Epithelial splicing regulatory protein 1 (Esrp1) in Mus musculus

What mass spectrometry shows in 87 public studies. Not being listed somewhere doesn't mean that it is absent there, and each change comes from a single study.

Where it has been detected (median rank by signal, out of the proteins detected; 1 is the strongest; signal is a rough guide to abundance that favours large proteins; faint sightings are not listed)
mini-oocytes: #440 of 6000 (1 study)
spermatogonia: #570 of 7300 (1 study)
germinal vesicle oocytes: #460 of 3800 (2 studies, 320 to 600)
paw skin: #690 of 6900 (2 studies, 620 to 770)
full-grown oocytes: #590 of 3200 (2 studies, 540 to 640)
oocytes: #580 of 2800 (6 studies, 330 to 800)
proximal colon: #970 of 5900 (1 study)
distal colon: #990 of 6000 (1 study)
MII oocytes: #1200 of 5200 (3 studies, 1100 to 1400)
intestinal crypts: #1100 of 4100 (1 study)
LM3 cells: #1400 of 5800 (1 study)
intestinal epithelial cells: #1500 of 7300 (1 study)
ileum: #1500 of 6100 (1 study)
lacrimal gland: #760 of 1500 (1 study)
colon (Mus musculus with Citrobacter rodentium): #1400 of 4700 (1 study)
spermatocytes: #1800 of 7000 (1 study)
colon epithelial cells: #1500 of 4700 (5 studies, 1100 to 1800)
embryo: #1600 of 5400 (2 studies, 650 to 2600)
kidney medullary cells: #1500 of 4200 (1 study)
cecum: #1600 of 4200 (1 study)
Paneth cells (Mus musculus with Salmonella enterica): #1600 of 4600 (1 study)
Paneth cells: #1700 of 4600 (1 study)
large intestine: #2200 of 7300 (1 study)
colon epithelium (Mus musculus with Citrobacter rodentium): #2100 of 6300 (1 study)
metaphase II oocytes: #1100 of 1600 (1 study)
pancreas: #2300 of 7000 (3 studies, 1700 to 2800)
late 1-cell embryo: #2000 of 5200 (2 studies, 1900 to 2000)
mammary tumor cells: #1400 of 2700 (1 study)
pancreatic islets: #2400 of 7200 (4 studies, 1900 to 3100)
cortical thymic epithelial cells: #1600 of 2900 (1 study)
skin: #1500 of 2600 (3 studies, 900 to 1900)
gastric epithelial cells: #2100 of 4400 (1 study)
stomach: #2800 of 7700 (3 studies, 2500 to 3300)
colon: #2200 of 4800 (7 studies, 1600 to 3600)
small intestine epithelium: #2300 of 4900 (1 study)
blastocyst: #2200 of 4400 (3 studies, 1800 to 2700)
back skin: #2000 of 3600 (1 study)
submandibular gland: #2100 of 3900 (1 study)
intestinal organoids: #2500 of 5300 (2 studies, 2400 to 2600)
sublingual gland: #2200 of 3900 (1 study)
mIMCD3 cells: #2800 of 5400 (1 study)
small intestine: #3000 of 6000 (2 studies, 2600 to 3300)
pancreatic cancer organoids: #2800 of 5100 (1 study)
gastruloids: #3000 of 5500 (1 study)
intestine: #3200 of 6200 (2 studies, 2900 to 3600)
embryonic stem cells: #2900 of 5000 (5 studies, 2200 to 5000)
late 2-cell embryo: #3200 of 5200 (2 studies, 3000 to 3300)
small cell lung cancer cells: #3500 of 5700 (1 study)
somites: #4400 of 7800 (1 study)
pancreatic epithelial cells: #3700 of 5400 (1 study)
striatum: #4500 of 7800 (1 study)
kidney: #4400 of 7000 (2 studies, 3900 to 4800)
lung: #5100 of 8400 (3 studies, 4200 to 5200)
posterior presomitic mesoderm: #4700 of 7400 (1 study)
anterior presomitic mesoderm: #4900 of 7500 (1 study)
MIN6 cells: #5200 of 8300 (1 study)
testis: #6300 of 9600 (2 studies, 5600 to 7000)

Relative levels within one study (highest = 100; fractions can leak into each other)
germinal vesicle oocytes 100, metaphase II oocytes 24, 1-cell embryo 8
MII oocytes 100, late 1-cell embryo 61, late 2-cell embryo 23
MII oocytes 100, late 1-cell embryo 51, blastocyst 49, morula 26, down to 4-cell embryo 19
large intestine 100, stomach 71, small intestine 56, lung 24
paw skin 100

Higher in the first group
cultured mouse cells with wild-type ZNG1; Beng50 vs untreated, wild-type cells: 1.6-fold (n=4)
cultured early preimplantation embryos of mice; cycloheximide (12 h) vs untreated (12 h): 3-fold (n=2)
cultured early preimplantation embryos of mice; MG132 (9 h) vs untreated (9 h): 2.5-fold (n=2)
mouse embryonic stem cells (E14TG2a) differentiated towards epiblast-like cells; 48 h of epiblast-like cell induction vs untreated: 4-fold (n=4)
mouse embryonic stem cells (E14TG2a) differentiated towards epiblast-like cells; 72 h of epiblast-like cell induction vs untreated: 5.9-fold (n=4)
mouse E14Tg2a embryonic stem cells; serum/LIF steady state vs 2iL ground state: quantified only in SL steady state (n=3)
mouse E14Tg2a embryonic stem cells; epiblast-like stem cells (72 h) vs 2iL ground state: quantified only in EpiLSC (n=3)
mouse E14Tg2a embryonic stem cells; 2iL to serum/LIF for 1 day vs 2iL: quantified only in SL day 1 (n=3)
mouse E14Tg2a embryonic stem cells; 2iL to serum/LIF for 3 days vs 2iL: quantified only in SL day 3 (n=3)
mouse E14Tg2a embryonic stem cells; 2iL to serum/LIF for 7 days vs 2iL: quantified only in SL day 7 (n=3)
female 1.8 XX mouse embryonic stem cells; XO vs XX wild type: 2.4-fold (n=6)
female 1.8 XX mouse embryonic stem cells; Klhl13 and Dusp9 heterozygous deletion vs XX wild type: 1.8-fold (n=6)
neural stem cells differentiated in culture from mouse E14 embryonic stem cells; Mettl9 knockout vs wild type: 1.6-fold (n=3)
oocytes isolated from mouse ovaries; postnatal day 5 vs day 2: 2.3-fold (n=6)

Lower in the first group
blastocysts from C57BL/6J female x PWK/PhJ male mice, cultured in vitro from 8-cell embryos vs full-grown oocytes of C57BL/6J female mice; blastocyst vs full-grown oocyte: 20-fold (n=2)
decellularized extracellular matrix of colon from mice; DSS colitis day 80 vs healthy: 1.7-fold (n=5)
cultured mouse cells with mutant ZNG1 vs cultured mouse cells with wild-type ZNG1; ZNG1 mutant vs wild type, both with Beng50: 2.8-fold (n=4)
cultured early preimplantation embryos of mice; untreated culture for 12 h vs 0 h: 5.5-fold (n=2)
46C mouse embryonic stem cells; 2i + LIF medium vs serum + LIF medium: 3-fold (n=2)
mouse embryonic stem cell-derived gastruloids; 120 h vs 0 h: 3.2-fold (n=3)
kidney of C57BL/6J mice; 4 weeks vs 1 week of age: 1.6-fold (n=10)
mouse oocytes and preimplantation embryos; late 1-cell embryo vs MII oocyte: 1.9-fold (n=3)
late 2-cell embryos of B6D2F1 mice vs late 1-cell embryos of B6D2F1 mice; late 2-cell embryos vs late 1-cell embryos: 2.6-fold (n=2)
mouse oocytes and preimplantation embryos; late 2-cell embryo vs late 1-cell embryo: 2.1-fold (n=3)
pancreatic islets of female mice; beta-cell Vps41 knockout vs floxed control: 1.6-fold (n=3)
sorted male germ cells from mouse testis; round spermatids vs late diplotene spermatocytes: 270-fold (n=3)
in vitro cultured undifferentiated spermatogonia from mouse testis; retinoic acid (36 h) vs untreated: 1.4-fold (n=3)

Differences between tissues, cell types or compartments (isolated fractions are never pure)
FACS-sorted cells from mouse embryonic stem cell-derived gastruloids; RFP-positive vs reporter-negative cells: quantified only in RFP-positive (n=3)

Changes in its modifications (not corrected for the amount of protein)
S543 phosphorylation (UID28032): mouse IB10 embryonic stem cells; 0.1 Gy X-rays vs unirradiated, 4 h after irradiation: 2-fold higher (n=6)